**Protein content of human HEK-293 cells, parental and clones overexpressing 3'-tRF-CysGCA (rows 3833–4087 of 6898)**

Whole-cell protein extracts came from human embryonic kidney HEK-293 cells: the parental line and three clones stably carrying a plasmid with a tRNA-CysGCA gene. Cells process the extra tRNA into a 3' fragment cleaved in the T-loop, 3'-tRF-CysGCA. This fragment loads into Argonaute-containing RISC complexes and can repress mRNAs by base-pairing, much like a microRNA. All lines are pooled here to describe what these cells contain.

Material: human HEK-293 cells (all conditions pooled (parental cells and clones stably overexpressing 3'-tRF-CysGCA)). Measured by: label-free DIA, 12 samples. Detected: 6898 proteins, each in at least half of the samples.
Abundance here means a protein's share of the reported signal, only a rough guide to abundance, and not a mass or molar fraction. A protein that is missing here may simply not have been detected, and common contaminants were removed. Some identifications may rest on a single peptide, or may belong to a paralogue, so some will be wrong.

Rank	Gene name	Protein	Amount (ppm)	Detected in
3833	TIMELESS	Protein timeless homolog	35	12/12
3834	FKBP11	Peptidyl-prolyl cis-trans isomerase FKBP11	35	12/12
3835	GNPAT	Dihydroxyacetone phosphate acyltransferase	35	12/12
3836	SDE2	Splicing regulator SDE2	34	12/12
3837	AP3B2/AP3B1	AP-3 complex subunit beta-2	34	12/12
3838	ANK2	Ankyrin-2	34	12/12
3839	CACNA2D1	Voltage-dependent calcium channel subunit alpha-2/delta-1	34	12/12
3840	ARHGEF7/ARHGEF6	Rho guanine nucleotide exchange factor 7	34	12/12
3841	HDHD2	Haloacid dehalogenase-like hydrolase domain-containing protein 2	34	12/12
3842	NSMCE4A	Non-structural maintenance of chromosomes element 4 homolog A	34	12/12
3843	EMC8	ER membrane protein complex subunit 8	34	12/12
3844	NFIB	Nuclear factor 1 B-type	34	12/12
3845	PTPN6	Tyrosine-protein phosphatase non-receptor type 6	34	12/12
3846	MBLAC2	Acyl-coenzyme A thioesterase MBLAC2	34	12/12
3847	PFDN1	Prefoldin subunit 1	34	12/12
3848	CENPB	Major centromere autoantigen B	34	12/12
3849	SETDB1	Histone-lysine N-methyltransferase SETDB1	34	12/12
3850	PEA15	Astrocytic phosphoprotein PEA-15	34	12/12
3851	CBX8	Chromobox protein homolog 8	34	12/12
3852	SFSWAP	Splicing factor, suppressor of white-apricot homolog	34	12/12
3853	SHPRH	E3 ubiquitin-protein ligase SHPRH	34	12/12
3854	PTGR3	Prostaglandin reductase 3	34	12/12
3855	CRNKL1	Crooked neck-like protein 1	34	12/12
3856	XRCC3	DNA repair protein XRCC3	34	12/12
3857	HMG20A	High mobility group protein 20A	34	12/12
3858	PBXIP1	Pre-B-cell leukemia transcription factor-interacting protein 1	34	12/12
3859	ADD2	Beta-adducin	34	12/12
3860	VAMP7	Vesicle-associated membrane protein 7	34	12/12
3861	CIP2A	Protein CIP2A	34	12/12
3862	PCID2	PCI domain-containing protein 2	34	12/12
3863	APP	Amyloid-beta precursor protein	34	12/12
3864	CMPK1	UMP-CMP kinase	34	12/12
3865	CIAO2B	Cytosolic iron-sulfur assembly component 2B	34	12/12
3866	DDX55	ATP-dependent RNA helicase DDX55	34	12/12
3867	CEP44	Centrosomal protein of 44 kDa	34	12/12
3868	GDE1	Glycerophosphodiester phosphodiesterase 1	34	12/12
3869	OSBPL11	Oxysterol-binding protein-related protein 11	34	12/12
3870	PRPF40B	Pre-mRNA-processing factor 40 homolog B	34	12/12
3871	FNDC3A	Fibronectin type-III domain-containing protein 3A	34	12/12
3872	CDC42EP1	Cdc42 effector protein 1	34	12/12
3873	PAK1IP1	p21-activated protein kinase-interacting protein 1	34	12/12
3874	KATNA1	Katanin p60 ATPase-containing subunit A1	34	12/12
3875	SPDL1	Protein Spindly	34	12/12
3876	SPOUT1	28S rRNA (uridine-N(3))-methyltransferase	34	12/12
3877	MOSPD2	Motile sperm domain-containing protein 2	34	12/12
3878	ITPR1	Inositol 1,4,5-trisphosphate-gated calcium channel ITPR1	34	12/12
3879	LPP	Lipoma-preferred partner	34	12/12
3880	NEDD4L	E3 ubiquitin-protein ligase NEDD4-like	34	12/12
3881	ATP6AP2	Renin receptor	34	12/12
3882	GCAT	2-amino-3-ketobutyrate coenzyme A ligase, mitochondrial	34	12/12
3883	DIP2B	Disco-interacting protein 2 homolog B	34	12/12
3884	ANTXR1	Anthrax toxin receptor 1	34	12/12
3885	NFYC	Nuclear transcription factor Y subunit gamma	34	12/12
3886	PFKFB2	6-phosphofructo-2-kinase/fructose-2,6-bisphosphatase 2	34	12/12
3887	KDSR	3-ketodihydrosphingosine reductase	34	12/12
3888	RALGAPB	Ral GTPase-activating protein subunit beta	34	12/12
3889	ATP5PF	ATP synthase peripheral stalk subunit F6, mitochondrial	34	12/12
3890	C1orf52	UPF0690 protein C1orf52	34	12/12
3891	COMTD1	Catechol O-methyltransferase domain-containing protein 1	34	12/12
3892	TRUB1	Pseudouridylate synthase TRUB1	34	12/12
3893	RHOB	Rho-related GTP-binding protein RhoB	34	12/12
3894	CFAP298	Cilia- and flagella-associated protein 298	34	12/12
3895	ZWILCH	Protein zwilch homolog	34	12/12
3896	GTF2F2	General transcription factor IIF subunit 2	34	12/12
3897	NUDT12	NAD-capped RNA hydrolase NUDT12	34	12/12
3898	SFN	14-3-3 protein sigma	34	12/12
3899	TMEM230	Transmembrane protein 230	34	12/12
3900	RUFY3/RUFY1/RUFY2	Protein RUFY3	34	12/12
3901	ASXL2	Putative Polycomb group protein ASXL2	34	12/12
3902	CRK	Adapter molecule crk	34	12/12
3903	THTPA	Thiamine-triphosphatase	34	12/12
3904	CNOT11	CCR4-NOT transcription complex subunit 11	34	12/12
3905	FNBP1	Formin-binding protein 1	34	12/12
3906	EIF2AK4	eIF-2-alpha kinase GCN2	34	12/12
3907	UQCC2	Ubiquinol-cytochrome c reductase complex assembly factor 2	34	12/12
3908	YIPF6	Protein YIPF6	34	12/12
3909	HIF1AN	Hypoxia-inducible factor 1-alpha inhibitor	33	12/12
3910	CCNA2	Cyclin-A2	33	12/12
3911	IGBP1	Immunoglobulin-binding protein 1	33	12/12
3912	ARFGAP2	ADP-ribosylation factor GTPase-activating protein 2	33	12/12
3913	CDK16	Cyclin-dependent kinase 16	33	12/12
3914	WARS2	Tryptophan--tRNA ligase, mitochondrial	33	12/12
3915	QDPR	Dihydropteridine reductase	33	12/12
3916	KIF1C/KIF1A/KIF1B	Kinesin-like protein KIF1C	33	12/12
3917	CPNE2	Copine-2	33	12/12
3918	RAB6B	Ras-related protein Rab-6B	33	12/12
3919	GATB	Glutamyl-tRNA(Gln) amidotransferase subunit B, mitochondrial	33	12/12
3920	NAA16/NAA15	N-alpha-acetyltransferase 16, NatA auxiliary subunit	33	12/12
3921	CRBN	Protein cereblon	33	12/12
3922	RAVER2	Ribonucleoprotein PTB-binding 2	33	12/12
3923	EPS8L2	Epidermal growth factor receptor kinase substrate 8-like protein 2	33	12/12
3924	TAB1	TGF-beta-activated kinase 1 and MAP3K7-binding protein 1	33	12/12
3925	MAP3K4	Mitogen-activated protein kinase kinase kinase 4	33	12/12
3926	LAMTOR2	Ragulator complex protein LAMTOR2	33	12/12
3927	BAZ1B	Tyrosine-protein kinase BAZ1B	33	12/12
3928	POLE4	DNA polymerase epsilon subunit 4	33	12/12
3929	RNASEH2C	Ribonuclease H2 subunit C	33	12/12
3930	METTL2A	tRNA N(3)-cytidine methyltransferase METTL2A	33	12/12
3931	DHTKD1	2-oxoadipate dehydrogenase complex component E1	33	12/12
3932	SNX8	Sorting nexin-8	33	12/12
3933	TACC3	Transforming acidic coiled-coil-containing protein 3	33	12/12
3934	CHCHD4	Mitochondrial intermembrane space import and assembly protein 40	33	12/12
3935	CTDSPL2	CTD small phosphatase-like protein 2	33	12/12
3936	MYADM	Myeloid-associated differentiation marker	33	12/12
3937	FASTKD2	FAST kinase domain-containing protein 2, mitochondrial	33	12/12
3938	THOC3	THO complex subunit 3	33	12/12
3939	PODXL	Podocalyxin	33	12/12
3940	TM7SF3	Transmembrane 7 superfamily member 3	33	12/12
3941	EXOC3	Exocyst complex component 3	33	12/12
3942	TAF7	Transcription initiation factor TFIID subunit 7	33	12/12
3943	ARHGAP8	Rho GTPase-activating protein 8	33	12/12
3944	ARFGEF1	Brefeldin A-inhibited guanine nucleotide-exchange protein 1	33	12/12
3945	PPHLN1	Periphilin-1	33	12/12
3946	LZIC	Protein LZIC	33	12/12
3947	KLHDC2	Kelch domain-containing protein 2	33	12/12
3948	POLR3H	DNA-directed RNA polymerase III subunit RPC8	33	12/12
3949	APOOL	MICOS complex subunit MIC27	33	12/12
3950	IQGAP3	Ras GTPase-activating-like protein IQGAP3	33	12/12
3951	KIF1A	Kinesin-like protein KIF1A	33	12/12
3952	UVRAG	UV radiation resistance-associated gene protein	33	12/12
3953	SLC12A7	Solute carrier family 12 member 7	33	12/12
3954	HAUS4	HAUS augmin-like complex subunit 4	33	12/12
3955	SMYD5	Protein-lysine N-trimethyltransferase SMYD5	33	12/12
3956	SLC25A15	Mitochondrial ornithine transporter 1	33	12/12
3957	CLGN	Calmegin	33	12/12
3958	ERC1	ELKS/Rab6-interacting/CAST family member 1	33	12/12
3959	CNPY4	Protein canopy homolog 4	33	12/12
3960	RBM23	Probable RNA-binding protein 23	33	12/12
3961	HELZ	Probable helicase with zinc finger domain	33	12/12
3962	DHX37	Probable ATP-dependent RNA helicase DHX37	33	12/12
3963	CDC16	Cell division cycle protein 16 homolog	33	12/12
3964	INTS7	Integrator complex subunit 7	33	12/12
3965	POP5	Ribonuclease P/MRP protein subunit POP5	33	12/12
3966	AKT3	RAC-gamma serine/threonine-protein kinase	33	12/12
3967	CHMP7	Charged multivesicular body protein 7	33	12/12
3968	SLC37A4	Glucose-6-phosphate exchanger SLC37A4	33	12/12
3969	RTKN	Rhotekin	33	12/12
3970	CCDC86	Coiled-coil domain-containing protein 86	33	12/12
3971	XRN1	5'-3' exoribonuclease 1	33	12/12
3972	DBI	Acyl-CoA-binding protein	33	12/12
3973	THOC6	THO complex subunit 6	33	12/12
3974	SPC25	Kinetochore protein Spc25	33	12/12
3975	GGPS1	Geranylgeranyl pyrophosphate synthase	33	12/12
3976	EAPP	E2F-associated phosphoprotein	33	12/12
3977	PRPF39	Pre-mRNA-processing factor 39	33	12/12
3978	MVD	Diphosphomevalonate decarboxylase	33	12/12
3979	C5orf24	UPF0461 protein C5orf24	33	12/12
3980	COMMD5	COMM domain-containing protein 5	33	12/12
3981	SLC38A9	Neutral amino acid transporter 9	33	12/12
3982	YTHDC1	YTH domain-containing protein 1	33	12/12
3983	COX11	Cytochrome c oxidase assembly protein COX11, mitochondrial	33	12/12
3984	POLR1F	DNA-directed RNA polymerase I subunit RPA43	33	12/12
3985	COX15	Heme A synthase COX15	33	12/12
3986	ZSWIM8	Zinc finger SWIM domain-containing protein 8	33	12/12
3987	PTPN13	Tyrosine-protein phosphatase non-receptor type 13	32	12/12
3988	GLCE	D-glucuronyl C5-epimerase	32	12/12
3989	NR2F2	COUP transcription factor 2	32	12/12
3990	COG8	Conserved oligomeric Golgi complex subunit 8	32	12/12
3991	PREPL	Prolyl endopeptidase-like	32	12/12
3992	SNAP29	Synaptosomal-associated protein 29	32	12/12
3993	MT-ND2	NADH-ubiquinone oxidoreductase chain 2	32	12/12
3994	SNCA	Alpha-synuclein	32	12/12
3995	AGPAT5	1-acyl-sn-glycerol-3-phosphate acyltransferase epsilon	32	12/12
3996	TTI1	TELO2-interacting protein 1 homolog	32	12/12
3997	ZPR1	Zinc finger protein ZPR1	32	12/12
3998	TERF2IP	Telomeric repeat-binding factor 2-interacting protein 1	32	12/12
3999	GRAMD1A	Protein Aster-A	32	12/12
4000	DENND4C	DENN domain-containing protein 4C	32	12/12
4001	VPS37B	Vacuolar protein sorting-associated protein 37B	32	12/12
4002	TFR2/TFRC	Transferrin receptor protein 2	32	12/12
4003	DCPS	m7GpppX diphosphatase	32	12/12
4004	SMG1	Serine/threonine-protein kinase SMG1	32	12/12
4005	ZBTB10	Zinc finger and BTB domain-containing protein 10	32	12/12
4006	GTPBP10	GTP-binding protein 10	32	12/12
4007	WASH3P/WASH2P	Putative WAS protein family homolog 3	32	12/12
4008	SQLE	Squalene monooxygenase	32	11/12
4009	P3H4	Endoplasmic reticulum protein SC65	32	12/12
4010	COMMD8	COMM domain-containing protein 8	32	12/12
4011	NRDE2	Nuclear exosome regulator NRDE2	32	12/12
4012	DHX33	ATP-dependent RNA helicase DHX33	32	12/12
4013	LUZP1	Leucine zipper protein 1	32	12/12
4014	NOTCH2	Neurogenic locus notch homolog protein 2	32	12/12
4015	CCDC12	Coiled-coil domain-containing protein 12	32	12/12
4016	PDCD2	Programmed cell death protein 2	32	12/12
4017	PIP4K2A/PIP4K2B	Phosphatidylinositol 5-phosphate 4-kinase type-2 alpha	32	12/12
4018	CGGBP1	CGG triplet repeat-binding protein 1	32	12/12
4019	NR2F1/NR2F2	COUP transcription factor 1	32	12/12
4020	KIF13B	Kinesin-like protein KIF13B	32	12/12
4021	HSD17B7	3-keto-steroid reductase/17-beta-hydroxysteroid dehydrogenase 7	32	12/12
4022	STAT2	Signal transducer and activator of transcription 2	32	12/12
4023	WDR41	WD repeat-containing protein 41	32	12/12
4024	RAD51AP1	RAD51-associated protein 1	32	12/12
4025	MOCS3	Adenylyltransferase and sulfurtransferase MOCS3	32	12/12
4026	GLUL	Glutamine synthetase	32	12/12
4027	ERAP1	Endoplasmic reticulum aminopeptidase 1	32	12/12
4028	PHAF1	Phagosome assembly factor 1	32	12/12
4029	CAVIN1	Caveolae-associated protein 1	32	12/12
4030	POP4	Ribonuclease P protein subunit p29	32	12/12
4031	DHRS2	Dehydrogenase/reductase SDR family member 2, mitochondrial	32	12/12
4032	DHRS4/DHRS4L1	Dehydrogenase/reductase SDR family member 4	32	12/12
4033	TFAP2A	Transcription factor AP-2-alpha	32	12/12
4034	PANK2/PANK1	Pantothenate kinase 2, mitochondrial	32	12/12
4035	AMOTL1/AMOT	Angiomotin-like protein 1	32	12/12
4036	GCC2	GRIP and coiled-coil domain-containing protein 2	32	12/12
4037	SLU7	Pre-mRNA-splicing factor SLU7	32	12/12
4038	CROT	Peroxisomal carnitine O-octanoyltransferase	32	12/12
4039	CZIB	CXXC motif containing zinc binding protein	32	12/12
4040	STRN4	Striatin-4	32	12/12
4041	TIMM13	Mitochondrial import inner membrane translocase subunit Tim13	32	12/12
4042	RRP12	RRP12-like protein	32	12/12
4043	MIEF1	Mitochondrial dynamics protein MIEF1	32	12/12
4044	OCLN	Occludin	32	12/12
4045	EPHA2	Ephrin type-A receptor 2	32	12/12
4046	VPS8	Vacuolar protein sorting-associated protein 8 homolog	32	12/12
4047	PRKD1/PRKD3/PRKD2	Serine/threonine-protein kinase D1	32	12/12
4048	NAGA	Alpha-N-acetylgalactosaminidase	32	12/12
4049	ZNF330	Zinc finger protein 330	32	12/12
4050	FCHO2	F-BAR domain only protein 2	31	12/12
4051	DNAJB12	DnaJ homolog subfamily B member 12	31	12/12
4052	MAU2	MAU2 chromatid cohesion factor homolog	31	12/12
4053	VPS35L	VPS35 endosomal protein-sorting factor-like	31	12/12
4054	TBPL1	TATA box-binding protein-like 1	31	12/12
4055	RFT1	Man(5)GlcNAc(2)-PP-dolichol translocation protein RFT1	31	12/12
4056	KXD1	KxDL motif-containing protein 1	31	12/12
4057	MED7	Mediator of RNA polymerase II transcription subunit 7	31	12/12
4058	NSMCE1	Non-structural maintenance of chromosomes element 1 homolog	31	12/12
4059	NME7	Nucleoside diphosphate kinase homolog 7	31	12/12
4060	CDK5RAP2	CDK5 regulatory subunit-associated protein 2	31	12/12
4061	DCAF8	DDB1- and CUL4-associated factor 8	31	12/12
4062	MFSD3	Major facilitator superfamily domain-containing protein 3	31	12/12
4063	ANKRD28	Serine/threonine-protein phosphatase 6 regulatory ankyrin repeat subunit A	31	12/12
4064	STAMBP	STAM-binding protein	31	12/12
4065	TSEN54	tRNA-splicing endonuclease subunit Sen54	31	12/12
4066	CAV1	Caveolin-1	31	12/12
4067	HLTF	Helicase-like transcription factor	31	12/12
4068	MALT1	Mucosa-associated lymphoid tissue lymphoma translocation protein 1	31	12/12
4069	STARD3NL	STARD3 N-terminal-like protein	31	12/12
4070	CANT1	Soluble calcium-activated nucleotidase 1	31	12/12
4071	LYSMD3	LysM and putative peptidoglycan-binding domain-containing protein 3	31	10/12
4072	UFSP2	Ufm1-specific protease 2	31	12/12
4073	OSBPL1A	Oxysterol-binding protein-related protein 1	31	12/12
4074	ARFGAP1	ADP-ribosylation factor GTPase-activating protein 1	31	12/12
4075	SMC5	Structural maintenance of chromosomes protein 5	31	12/12
4076	OTUD4	OTU domain-containing protein 4	31	12/12
4077	RMND1	Required for meiotic nuclear division protein 1 homolog	31	12/12
4078	TKFC	Triokinase/FMN cyclase	31	12/12
4079	IFIT5	Interferon-induced protein with tetratricopeptide repeats 5	31	12/12
4080	POLR2L	DNA-directed RNA polymerases I, II, and III subunit RPABC5	31	12/12
4081	WDR6	tRNA (34-2'-O)-methyltransferase regulator WDR6	31	12/12
4082	ERI1	3'-5' exoribonuclease 1	31	12/12
4083	NRAS	GTPase NRas	31	12/12
4084	SSU72	RNA polymerase II subunit A C-terminal domain phosphatase SSU72	31	12/12
4085	FBXO30	F-box only protein 30	31	12/12
4086	WASHC2C/WASHC2A	WASH complex subunit 2C	31	12/12
4087	POLR3C	DNA-directed RNA polymerase III subunit RPC3	31	12/12